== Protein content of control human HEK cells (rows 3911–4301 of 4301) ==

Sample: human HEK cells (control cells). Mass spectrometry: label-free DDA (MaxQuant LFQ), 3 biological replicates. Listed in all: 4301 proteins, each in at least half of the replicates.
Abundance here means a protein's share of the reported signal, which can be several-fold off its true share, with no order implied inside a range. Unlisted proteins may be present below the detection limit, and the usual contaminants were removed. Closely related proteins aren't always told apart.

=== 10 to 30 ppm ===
Symbol,Accession,Description
ABHD12,Q8N2K0,Lysophosphatidylserine lipase ABHD12
ABHD17B,Q5VST6,Alpha/beta hydrolase domain-containing protein 17B
ABHD6,Q9BV23,Monoacylglycerol lipase ABHD6
ACTR10,Q9NZ32,Actin-related protein 10
ACTR5,Q9H9F9,Actin-related protein 5
AFF4,Q9UHB7,AF4/FMR2 family member 4
AFG2A,Q8NB90,ATPase family gene 2 protein homolog A
AGPAT1,Q99943,1-acyl-sn-glycerol-3-phosphate acyltransferase alpha
AGPAT2,O15120,1-acyl-sn-glycerol-3-phosphate acyltransferase beta
AGTPBP1,Q9UPW5,Cytosolic carboxypeptidase 1
AIDA,Q96BJ3,"Axin interactor, dorsalization-associated protein"
AKAP8,O43823,A-kinase anchor protein 8
AKT1,P31749,RAC-alpha serine/threonine-protein kinase
AMFR,Q9UKV5,E3 ubiquitin-protein ligase AMFR
ANK2,Q01484,Ankyrin-2
ANO6,Q4KMQ2,Anoctamin-6
APBB1,O00213,Amyloid beta precursor protein binding family B member 1
ARAF,P10398,Serine/threonine-protein kinase A-Raf
ARHGAP35,Q9NRY4,Rho GTPase-activating protein 35
ARMC10,Q8N2F6,Armadillo repeat-containing protein 10
ATG5,Q9H1Y0,Autophagy protein 5
ATM,Q13315,Serine-protein kinase ATM
ATRX,P46100,Transcriptional regulator ATRX
ATXN3,P54252,Ataxin-3
BCAP29,Q9UHQ4,B-cell receptor-associated protein 29
BCKDK,O14874,Branched-chain alpha-ketoacid dehydrogenase kinase
BLOC1S4,Q9NUP1,Biogenesis of lysosome-related organelles complex 1 subunit 4
BRD8,Q9H0E9,Bromodomain-containing protein 8
C15orf39,Q6ZRI6,Uncharacterized protein C15orf39
CACNA2D1,P54289,Voltage-dependent calcium channel subunit alpha-2/delta-1
CBX2,Q14781,Chromobox protein homolog 2
CCNA2,P20248,Cyclin-A2
CCNL1,Q9UK58,Cyclin-L1
CCZ1/CCZ1B,P86791,Vacuolar fusion protein CCZ1 homolog
CDC42EP4,Q9H3Q1,Cdc42 effector protein 4
CDC45,O75419,Cell division control protein 45 homolog
CENPF,P49454,Centromere protein F
CHAC2,Q8WUX2,Glutathione-specific gamma-glutamylcyclotransferase 2
CHD3,Q12873,Chromodomain-helicase-DNA-binding protein 3
CHDH,Q8NE62,"Choline dehydrogenase, mitochondrial"
CHEK1,O14757,Serine/threonine-protein kinase Chk1
CIZ1,Q9ULV3,Cip1-interacting zinc finger protein
CLK3,P49761,Dual specificity protein kinase CLK3
CLN5,O75503,Bis(monoacylglycero)phosphate synthase CLN5
CLP1,Q92989,Polyribonucleotide 5'-hydroxyl-kinase Clp1
CNNM4,Q6P4Q7,Metal transporter CNNM4
CNOT3,O75175,CCR4-NOT transcription complex subunit 3
CNOT7,Q9UIV1,CCR4-NOT transcription complex subunit 7
COG1,Q8WTW3,Conserved oligomeric Golgi complex subunit 1
COG2,Q14746,Conserved oligomeric Golgi complex subunit 2
COG5,Q9UP83,Conserved oligomeric Golgi complex subunit 5
CREBBP,Q92793,CREB-binding protein
CSNK1G3/CSNK1G2,Q9Y6M4,Casein kinase I isoform gamma-3
CTNNAL1,Q9UBT7,Alpha-catulin
CTTNBP2NL,Q9P2B4,CTTNBP2 N-terminal-like protein
DEPDC1,Q5TB30,DEP domain-containing protein 1A
DERL2,Q9GZP9,Derlin-2
DGLUCY,Q7Z3D6,"D-glutamate cyclase, mitochondrial"
DIS3L2,Q8IYB7,DIS3-like exonuclease 2
DLG3,Q92796,Disks large homolog 3
DNAJC12,Q9UKB3,DnaJ homolog subfamily C member 12
DSCC1,Q9BVC3,Sister chromatid cohesion protein DCC1
DSN1,Q9H410,Kinetochore-associated protein DSN1 homolog
DYNC2H1,Q8NCM8,Cytoplasmic dynein 2 heavy chain 1
ECD,O95905,Protein ecdysoneless homolog
EFNB2,P52799,Ephrin-B2
EGFR,P00533,Epidermal growth factor receptor
EIPR1,Q53HC9,EARP and GARP complex-interacting protein 1
ELL,P55199,RNA polymerase II elongation factor ELL
ELP5,Q8TE02,Elongator complex protein 5
ENPP1,P22413,Ectonucleotide pyrophosphatase/phosphodiesterase family member 1
EP400,Q96L91,E1A-binding protein p400
EPB41L5,Q9HCM4,Band 4.1-like protein 5
FBXO44,Q9H4M3,F-box only protein 44
FNBP1,Q96RU3,Formin-binding protein 1
FNBP1L,Q5T0N5,Formin-binding protein 1-like
FNTB,P49356,Protein farnesyltransferase subunit beta
FUCA1,P04066,Tissue alpha-L-fucosidase
FYN,P06241,Tyrosine-protein kinase Fyn
GALNT7,Q86SF2,N-acetylgalactosaminyltransferase 7
GAN,Q9H2C0,Gigaxonin
GATC,O43716,"Glutamyl-tRNA(Gln) amidotransferase subunit C, mitochondrial"
GCC2,Q8IWJ2,GRIP and coiled-coil domain-containing protein 2
GDAP1,Q8TB36,Ganglioside-induced differentiation-associated protein 1
GDPGP1,Q6ZNW5,GDP-D-glucose phosphorylase 1
GGA1,Q9UJY5,ADP-ribosylation factor-binding protein GGA1
GGCX,P38435,Vitamin K-dependent gamma-carboxylase
GPATCH8,Q9UKJ3,G patch domain-containing protein 8
GPR107,Q5VW38,Protein GPR107
GRAMD1A,Q96CP6,Protein Aster-A
GTF2A2,P52657,Transcription initiation factor IIA subunit 2
GTF2H1,P32780,General transcription factor IIH subunit 1
GTPBP6,O43824,Putative GTP-binding protein 6
HAUS1,Q96CS2,HAUS augmin-like complex subunit 1
HAUS6,Q7Z4H7,HAUS augmin-like complex subunit 6
HEATR5A,Q86XA9,HEAT repeat-containing protein 5A
HEATR5B,Q9P2D3,HEAT repeat-containing protein 5B
HEATR6,Q6AI08,HEAT repeat-containing protein 6
HERC2,O95714,E3 ubiquitin-protein ligase HERC2
HOOK3,Q86VS8,Protein Hook homolog 3
HSD17B8,Q92506,(3R)-3-hydroxyacyl-CoA dehydrogenase
IKBKB,O14920,Inhibitor of nuclear factor kappa-B kinase subunit beta
INPP5B,P32019,"Type II inositol 1,4,5-trisphosphate 5-phosphatase"
INSR,P06213,Insulin receptor
INTS11,Q5TA45,Integrator complex subunit 11
INTS12,Q96CB8,Integrator complex subunit 12
INTS6/INTS6L,Q9UL03,Integrator complex subunit 6
INTS7,Q9NVH2,Integrator complex subunit 7
ISY1,Q9ULR0,Pre-mRNA-splicing factor ISY1 homolog
ITGA1,P56199,Integrin alpha-1
ITGA6,P23229,Integrin alpha-6
ITGAV,P06756,Integrin alpha-V
KCNAB2,Q13303,Voltage-gated potassium channel subunit beta-2
KDM5C,P41229,Lysine-specific demethylase 5C
KIAA0319L,Q8IZA0,Dyslexia-associated protein KIAA0319-like protein
KIF3A,Q9Y496,Kinesin-like protein KIF3A
KIFC1,Q9BW19,Kinesin-like protein KIFC1
KIN,O60870,DNA/RNA-binding protein KIN17
LDLR,P01130,Low-density lipoprotein receptor
LIPA,P38571,Lysosomal acid lipase/cholesteryl ester hydrolase
LRCH2,Q5VUJ6,Leucine-rich repeat and calponin homology domain-containing protein 2
LRRC1,Q9BTT6,Leucine-rich repeat-containing protein 1
LRSAM1,Q6UWE0,E3 ubiquitin-protein ligase LRSAM1
LSR,Q86X29,Lipolysis-stimulated lipoprotein receptor
LTN1,O94822,E3 ubiquitin-protein ligase listerin
MAP3K4,Q9Y6R4,Mitogen-activated protein kinase kinase kinase 4
MAP4K4,O95819,Mitogen-activated protein kinase kinase kinase kinase 4
MED12,Q93074,Mediator of RNA polymerase II transcription subunit 12
MED17,Q9NVC6,Mediator of RNA polymerase II transcription subunit 17
MED23,Q9ULK4,Mediator of RNA polymerase II transcription subunit 23
MED30,Q96HR3,Mediator of RNA polymerase II transcription subunit 30
MEF2A/MEF2D/MEF2C,Q02078,Myocyte-specific enhancer factor 2A
METTL15,A6NJ78,12S rRNA N(4)-cytidine methyltransferase METTL15
METTL2B/METTL2A,Q6P1Q9,tRNA N(3)-cytidine methyltransferase METTL2B
MGA,Q8IWI9,MAX gene-associated protein
MICU1,Q9BPX6,"Calcium uptake protein 1, mitochondrial"
MIDEAS,Q6PJG2,Mitotic deacetylase-associated SANT domain protein
MIEN1,Q9BRT3,Migration and invasion enhancer 1
MLST8,Q9BVC4,Target of rapamycin complex subunit LST8
MOXD1,Q6UVY6,DBH-like monooxygenase protein 1
MPP7,Q5T2T1,MAGUK p55 subfamily member 7
MPZL1,O95297,Myelin protein zero-like protein 1
MRPL35,Q9NZE8,Large ribosomal subunit protein bL35m
MTA3,Q9BTC8,Metastasis-associated protein MTA3
MTERF3,Q96E29,"Transcription termination factor 3, mitochondrial"
MTFR1L,Q9H019,Mitochondrial fission regulator 1-like
MYCBP2,O75592,E3 ubiquitin-protein ligase MYCBP2
MYO1C,O00159,Unconventional myosin-Ic
MYO6,Q9UM54,Unconventional myosin-VI
NAA30,Q147X3,N-alpha-acetyltransferase 30
NAA35,Q5VZE5,"N-alpha-acetyltransferase 35, NatC auxiliary subunit"
NAGLU,P54802,Alpha-N-acetylglucosaminidase
NAPRT,Q6XQN6,Nicotinate phosphoribosyltransferase
NAT14,Q8WUY8,Probable N-acetyltransferase 14
NBAS,A2RRP1,NBAS subunit of NRZ tethering complex
NCKIPSD,Q9NZQ3,NCK-interacting protein with SH3 domain
NDE1/NDEL1,Q9NXR1,Nuclear distribution protein nudE homolog 1
NF1,P21359,Neurofibromin
NFATC2IP,Q8NCF5,NFATC2-interacting protein
NHSL3,Q9P206,NHS-like protein 3
NIPSNAP3A,Q9UFN0,Protein NipSnap homolog 3A
NLRX1,Q86UT6,NLR family member X1
NOA1,Q8NC60,Nitric oxide-associated protein 1
NOL8,Q76FK4,Nucleolar protein 8
NOPCHAP1,Q8N5I9,NOP protein chaperone 1
NOTCH2,Q04721,Neurogenic locus notch homolog protein 2
NRP2,O60462,Neuropilin-2
NSD2,O96028,Histone-lysine N-methyltransferase NSD2
NSUN6,Q8TEA1,tRNA (cytosine(72)-C(5))-methyltransferase NSUN6
NT5C,Q8TCD5,"5'(3')-deoxyribonucleotidase, cytosolic type"
NUS1,Q96E22,Dehydrodolichyl diphosphate synthase complex subunit NUS1
NVL,O15381,Nuclear valosin-containing protein-like
OGDHL,Q9ULD0,"2-oxoglutarate dehydrogenase-like, mitochondrial"
OTUD4,Q01804,OTU domain-containing protein 4
OXR1,Q8N573,Oxidation resistance protein 1
PALD1,Q9ULE6,Paladin
PALM2AKAP2,Q9Y2D5,PALM2-AKAP2 fusion protein
PANX1,Q96RD7,Pannexin-1
PATZ1,Q9HBE1,"POZ-, AT hook-, and zinc finger-containing protein 1"
PBX1,P40424,Pre-B-cell leukemia transcription factor 1
PCIF1,Q9H4Z3,mRNA (2'-O-methyladenosine-N(6)-)-methyltransferase
PCM1,Q15154,Pericentriolar material 1 protein
PCOLCE,Q15113,Procollagen C-endopeptidase enhancer 1
PCYT2,Q99447,Ethanolamine-phosphate cytidylyltransferase
PDLIM3,Q53GG5,PDZ and LIM domain protein 3
PDP1,Q9P0J1,"[Pyruvate dehydrogenase [acetyl-transferring]]-phosphatase 1, mitochondrial"
PEX5,P50542,Peroxisomal targeting signal 1 receptor
PIGO,Q8TEQ8,"GPI ethanolamine phosphate transferase 3, catalytic subunit"
PIK3C2A,O00443,Phosphatidylinositol 4-phosphate 3-kinase C2 domain-containing subunit alpha
PML,P29590,Protein PML
POGZ,Q7Z3K3,Pogo transposable element with ZNF domain
POLR3C,Q9BUI4,DNA-directed RNA polymerase III subunit RPC3
POMP,Q9Y244,Proteasome maturation protein
PPCDC,Q96CD2,Phosphopantothenoylcysteine decarboxylase
PPIP5K2,O43314,Inositol hexakisphosphate and diphosphoinositol-pentakisphosphate kinase 2
PPP4R1,Q8TF05,Serine/threonine-protein phosphatase 4 regulatory subunit 1
PPT2,Q9UMR5,Lysosomal thioesterase PPT2
PRKAA2,P54646,5'-AMP-activated protein kinase catalytic subunit alpha-2
PRKAB2,O43741,5'-AMP-activated protein kinase subunit beta-2
PRKD2,Q9BZL6,Serine/threonine-protein kinase D2
PRTFDC1,Q9NRG1,Phosphoribosyltransferase domain-containing protein 1
PSEN2,P49810,Presenilin-2
PSMG4,Q5JS54,Proteasome assembly chaperone 4
PSTPIP2,Q9H939,Proline-serine-threonine phosphatase-interacting protein 2
PTPN2,P17706,Tyrosine-protein phosphatase non-receptor type 2
PXDN,Q92626,Peroxidasin homolog
QPCTL,Q9NXS2,Glutaminyl-peptide cyclotransferase-like protein
RAB23,Q9ULC3,Ras-related protein Rab-23
RAB24,Q969Q5,Ras-related protein Rab-24
RABEPK,Q7Z6M1,Rab9 effector protein with kelch motifs
RABGAP1,Q9Y3P9,Rab GTPase-activating protein 1
RAD17,O75943,Cell cycle checkpoint protein RAD17
RAD54L2,Q9Y4B4,Helicase ARIP4
RAD9A,Q99638,Cell cycle checkpoint control protein RAD9A
RADX,Q6NSI4,RPA-related protein RADX
RCHY1,Q96PM5,RING finger and CHY zinc finger domain-containing protein 1
RFX7,Q2KHR2,DNA-binding protein RFX7
RINT1,Q6NUQ1,RAD50-interacting protein 1
RIOX1,Q9H6W3,Ribosomal oxygenase 1
RNF170,Q96K19,E3 ubiquitin-protein ligase RNF170
RNF7,Q9UBF6,RING-box protein 2
RPAP2,Q8IXW5,Putative RNA polymerase II subunit B1 CTD phosphatase RPAP2
RPF1,Q9H9Y2,Ribosome production factor 1
RPP25L,Q8N5L8,Ribonuclease P protein subunit p25-like protein
RPS6KA5,O75582,Ribosomal protein S6 kinase alpha-5
RRM2B,Q7LG56,Ribonucleoside-diphosphate reductase subunit M2 B
RTN4IP1,Q8WWV3,"NAD(P)H oxidoreductase RTN4IP1, mitochondrial"
RXRB/RXRA/RXRG,P28702,Retinoic acid receptor RXR-beta
SACS,Q9NZJ4,Sacsin
SARM1,Q6SZW1,NAD(+) hydrolase SARM1
SEPHS2,Q99611,"Selenide, water dikinase 2"
SEPTIN10,Q9P0V9,Septin-10
SETDB1,Q15047,Histone-lysine N-methyltransferase SETDB1
SGPP1,Q9BX95,Sphingosine-1-phosphate phosphatase 1
SH3PXD2B,A1X283,SH3 and PX domain-containing protein 2B
SIRT3,Q9NTG7,"NAD-dependent protein deacetylase sirtuin-3, mitochondrial"
SKP2,Q13309,S-phase kinase-associated protein 2
SLAIN1,Q8ND83,SLAIN motif-containing protein 1
SLC25A15,Q9Y619,Mitochondrial ornithine transporter 1
SLC4A2,P04920,Anion exchange protein 2
SLC4A7,Q9Y6M7,Sodium bicarbonate cotransporter 3
SLIT2,O94813,Slit homolog 2 protein
SMAP1,Q8IYB5,Stromal membrane-associated protein 1
SORBS3,O60504,Vinexin
SORT1,Q99523,Sortilin
SOWAHC,Q53LP3,Ankyrin repeat domain-containing protein SOWAHC
SPAST,Q9UBP0,Spastin
SQOR,Q9Y6N5,"Sulfide:quinone oxidoreductase, mitochondrial"
STK38,Q15208,Serine/threonine-protein kinase 38
STX17,P56962,Syntaxin-17
SUN1,O94901,SUN domain-containing protein 1
SUSD5,O60279,Sushi domain-containing protein 5
SUZ12,Q15022,Polycomb protein SUZ12
TADA1,Q96BN2,Transcriptional adapter 1
TAF12,Q16514,Transcription initiation factor TFIID subunit 12
TAF5,Q15542,Transcription initiation factor TFIID subunit 5
TAF6L,Q9Y6J9,TAF6-like RNA polymerase II p300/CBP-associated factor-associated factor 65 kDa subunit 6L
TARBP1,Q13395,tRNA (guanosine(18)-2'-O)-methyltransferase TARBP1
TBK1,Q9UHD2,Serine/threonine-protein kinase TBK1
TCF25,Q9BQ70,Ribosome quality control complex subunit TCF25
TERF2,Q15554,Telomeric repeat-binding factor 2
TMEM106B,Q9NUM4,Transmembrane protein 106B
TMLHE,Q9NVH6,"Trimethyllysine dioxygenase, mitochondrial"
TOP2B,Q02880,DNA topoisomerase 2-beta
TOPBP1,Q92547,DNA topoisomerase 2-binding protein 1
TRAF2,Q12933,TNF receptor-associated factor 2
TRAFD1,O14545,TRAF-type zinc finger domain-containing protein 1
TRAPPC1,Q9Y5R8,Trafficking protein particle complex subunit 1
TRAPPC6B,Q86SZ2,Trafficking protein particle complex subunit 6B
TRIM47,Q96LD4,E3 ubiquitin-protein ligase TRIM47
TRIP4,Q15650,Activating signal cointegrator 1
TRIT1,Q9H3H1,tRNA dimethylallyltransferase
TRNAU1AP,Q9NX07,tRNA selenocysteine 1-associated protein 1
TSEN34,Q9BSV6,tRNA-splicing endonuclease subunit Sen34
TTC33,Q6PID6,Tetratricopeptide repeat protein 33
TTI2,Q6NXR4,TELO2-interacting protein 2
UAP1L1,Q3KQV9,UDP-N-acetylhexosamine pyrophosphorylase-like protein 1
UBE2J1,Q9Y385,Ubiquitin-conjugating enzyme E2 J1
UIMC1,Q96RL1,BRCA1-A complex subunit RAP80
UPF2,Q9HAU5,Regulator of nonsense transcripts 2
USP13,Q92995,Ubiquitin carboxyl-terminal hydrolase 13
USP34,Q70CQ2,Ubiquitin carboxyl-terminal hydrolase 34
UTP11,Q9Y3A2,Probable U3 small nucleolar RNA-associated protein 11
UTP15,Q8TED0,U3 small nucleolar RNA-associated protein 15 homolog
VCPIP1,Q96JH7,Deubiquitinating protein VCPIP1
VNN1,O95497,Pantetheinase
VPS13A,Q96RL7,Intermembrane lipid transfer protein VPS13A
VPS26C,O14972,Vacuolar protein sorting-associated protein 26C
VPS37B,Q9H9H4,Vacuolar protein sorting-associated protein 37B
VWA8,A3KMH1,von Willebrand factor A domain-containing protein 8
WDR41,Q9HAD4,WD repeat-containing protein 41
WDR59,Q6PJI9,GATOR2 complex protein WDR59
WDR89,Q96FK6,WD repeat-containing protein 89
WFS1,O76024,Wolframin
XAB2,Q9HCS7,Pre-mRNA-splicing factor SYF1
XRCC4,Q13426,DNA repair protein XRCC4
YBEY,P58557,Endoribonuclease YbeY
YEATS2,Q9ULM3,YEATS domain-containing protein 2
YIPF2,Q9BWQ6,Protein YIPF2
ZBTB21,Q9ULJ3,Zinc finger and BTB domain-containing protein 21
ZCCHC3,Q9NUD5,Zinc finger CCHC domain-containing protein 3
ZFAND6,Q6FIF0,AN1-type zinc finger protein 6
ZFYVE16,Q7Z3T8,Zinc finger FYVE domain-containing protein 16
ZGPAT,Q8N5A5,Zinc finger CCCH-type with G patch domain-containing protein
ZMYND8,Q9ULU4,MYND-type zinc finger-containing chromatin reader ZMYND8
ZNF24,P17028,Zinc finger protein 24
ZNF579,Q8NAF0,Zinc finger protein 579
ZNF592,Q92610,Zinc finger protein 592
ZNF771,Q7L3S4,Zinc finger protein 771
ZNHIT6,Q9NWK9,Box C/D snoRNA protein 1
ZWINT,O95229,Outer kinetochore KNL1 complex subunit ZWINT
ZZEF1,O43149,Zinc finger ZZ-type and EF-hand domain-containing protein 1

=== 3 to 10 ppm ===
Gene,Accession,Name
ABCC4,O15439,ATP-binding cassette sub-family C member 4
ADAM15,Q13444,Disintegrin and metalloproteinase domain-containing protein 15
ADAM9,Q13443,Disintegrin and metalloproteinase domain-containing protein 9
AGO1/AGO3,Q9UL18,Protein argonaute-1
AKAP13,Q12802,A-kinase anchor protein 13
ANTXR1,Q9H6X2,Anthrax toxin receptor 1
AP2S1,P53680,AP-2 complex subunit sigma
ATL1,Q8WXF7,Atlastin-1
ATP7A,Q04656,Copper-transporting ATPase 1
ATR,Q13535,Serine/threonine-protein kinase ATR
BPGM,P07738,Bisphosphoglycerate mutase
C11orf68,Q9H3H3,UPF0696 protein C11orf68
CACUL1,Q86Y37,CDK2-associated and cullin domain-containing protein 1
CAMSAP2,Q08AD1,Calmodulin-regulated spectrin-associated protein 2
CCDC8,Q9H0W5,Coiled-coil domain-containing protein 8
CCDC85C,A6NKD9,Coiled-coil domain-containing protein 85C
CCDC92B,A0A8I5KY20,Coiled-coil domain-containing 92B
CDH2,P19022,Cadherin-2
CLU,P10909,Clusterin
CNTN1,Q12860,Contactin-1
CYP2S1,Q96SQ9,Cytochrome P450 2S1
DHDDS,Q86SQ9,Dehydrodolichyl diphosphate synthase complex subunit DHDDS
EEPD1,Q7L9B9,Endonuclease/exonuclease/phosphatase family domain-containing protein 1
ELMO2,Q96JJ3,Engulfment and cell motility protein 2
ERCC6L,Q2NKX8,DNA excision repair protein ERCC-6-like
FAS,P25445,Tumor necrosis factor receptor superfamily member 6
GATB,O75879,"Glutamyl-tRNA(Gln) amidotransferase subunit B, mitochondrial"
HELB,Q8NG08,DNA helicase B
HMGA2,P52926,High mobility group protein HMGI-C
IMPACT,Q9P2X3,Protein IMPACT
INPP5K,Q9BT40,Inositol polyphosphate 5-phosphatase K
IREB2,P48200,Iron-responsive element-binding protein 2
ITPR2,Q14571,"Inositol 1,4,5-trisphosphate-gated calcium channel ITPR2"
KLC4,Q9NSK0,Kinesin light chain 4
L1RE1,Q9UN81,LINE-1 retrotransposable element ORF1 protein
LENG8,Q96PV6,Leukocyte receptor cluster member 8
LUZP1,Q86V48,Leucine zipper protein 1
MAP7D3,Q8IWC1,MAP7 domain-containing protein 3
MYOM2,P54296,Myomesin-2
NBEAL2,Q6ZNJ1,Neurobeachin-like protein 2
NFRKB,Q6P4R8,Nuclear factor related to kappa-B-binding protein
OTUD7B,Q6GQQ9,OTU domain-containing protein 7B
PAPSS2,O95340,Bifunctional 3'-phosphoadenosine 5'-phosphosulfate synthase 2
PIK3R1,P27986,Phosphatidylinositol 3-kinase regulatory subunit alpha
PLK1,P53350,Serine/threonine-protein kinase PLK1
PTPN9,P43378,Tyrosine-protein phosphatase non-receptor type 9
RBSN,Q9H1K0,Rabenosyn-5
RFTN1,Q14699,Raftlin
RFXAP,O00287,Regulatory factor X-associated protein
RTN1,Q16799,Reticulon-1
RUSF1,Q96GQ5,RUS family member 1
RWDD4,Q6NW29,RWD domain-containing protein 4
SALL2,Q9Y467,Sal-like protein 2
SIL1,Q9H173,Nucleotide exchange factor SIL1
SLC12A4/SLC12A6,Q9UP95,Solute carrier family 12 member 4
SLC25A25,Q6KCM7,Mitochondrial adenyl nucleotide antiporter SLC25A25
SLC27A3,Q5K4L6,Long-chain fatty acid transport protein 3
SLC35F6,Q8N357,Solute carrier family 35 member F6
SMC5,Q8IY18,Structural maintenance of chromosomes protein 5
SMG7,Q92540,Nonsense-mediated mRNA decay factor SMG7
SPATS2,Q86XZ4,Spermatogenesis-associated serine-rich protein 2
STK10,O94804,Serine/threonine-protein kinase 10
TACC1,O75410,Transforming acidic coiled-coil-containing protein 1
TAF2,Q6P1X5,Transcription initiation factor TFIID subunit 2
TCP11L1,Q9NUJ3,T-complex protein 11-like protein 1
TLK1,Q9UKI8,Serine/threonine-protein kinase tousled-like 1
TLN2,Q9Y4G6,Talin-2
TNKS1BP1,Q9C0C2,182 kDa tankyrase-1-binding protein
UNC93B1,Q9H1C4,Protein unc-93 homolog B1
VPS37C,A5D8V6,Vacuolar protein sorting-associated protein 37C
VPS39,Q96JC1,Vam6/Vps39-like protein
WIPF2,Q8TF74,WAS/WASL-interacting protein family member 2
WRN,Q14191,Bifunctional 3'-5' exonuclease/ATP-dependent helicase WRN
YPEL5,P62699,Protein yippee-like 5
ZDHHC5,Q9C0B5,Palmitoyltransferase ZDHHC5
ZMYM2,Q9UBW7,Zinc finger MYM-type protein 2
ZNF609,O15014,Zinc finger protein 609
ZNF691,Q5VV52,Zinc finger protein 691

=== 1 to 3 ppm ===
Gene name,Protein id,Name
TCTN3,Q6NUS6,Tectonic-3